# pmi – Mannose-6-phosphate isomerase, Streptococcus pyogenes

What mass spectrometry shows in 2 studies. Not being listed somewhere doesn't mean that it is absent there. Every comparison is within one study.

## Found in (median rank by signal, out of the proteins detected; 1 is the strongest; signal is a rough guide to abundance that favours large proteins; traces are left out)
- cultured cells	no. 280 of 1200 (2 studies, 280 to 290)

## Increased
- clpX deletion vs wild type, in Streptococcus pyogenes MGAS10870 (emm3) cultures grown in THY broth to exponential phase: 1.9-fold (n=3)

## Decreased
- yebC deletion vs wild type, mid-logarithmic phase, in Streptococcus pyogenes SF370 (M1 GAS) cells grown in THY medium: 1.9-fold (n=3)
- yebC deletion vs yebC-complemented deletion strain, mid-logarithmic phase, in Streptococcus pyogenes SF370 (M1 GAS) cells grown in THY medium: 1.8-fold (n=3)